SMARCA4 (Uncharacterized protein), Gallus gallus [A0A8V0XY92]

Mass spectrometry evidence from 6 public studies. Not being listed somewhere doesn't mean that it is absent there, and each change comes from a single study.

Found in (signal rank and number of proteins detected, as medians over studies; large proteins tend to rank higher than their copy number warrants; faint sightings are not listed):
- chondrogenic micromass culture: #970 of 5900 (1 study)
- midbrain: #1200 of 5800 (1 study)
- brain: #1900 of 6300 (1 study)
- bursa of Fabricius (Gallus gallus with Reticuloendotheliosis virus): #2100 of 5600 (1 study)
- DT40 cells: #1800 of 4100 (1 study)

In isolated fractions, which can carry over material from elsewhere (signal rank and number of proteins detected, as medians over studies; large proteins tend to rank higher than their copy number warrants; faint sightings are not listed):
- DT40 cells, chromatin: #530 of 4200 (1 study)

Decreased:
- chondrogenic micromass cultures from chicken embryonic limb bud chondroprogenitor cells | day 15 vs day 1 of chondrogenic culture | 10-fold (n=3)
- chondrogenic micromass cultures from chicken embryonic limb bud chondroprogenitor cells | day 6 vs day 1 of chondrogenic culture | 4.7-fold (n=3)

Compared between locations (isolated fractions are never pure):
- Gallus gallus embryo cells | migrasomes (collagen) vs cell body | 1.7-fold lower (n=3)
- Gallus gallus embryo cells | migrasomes (trypsin) vs cell body | 1.7-fold lower (n=2)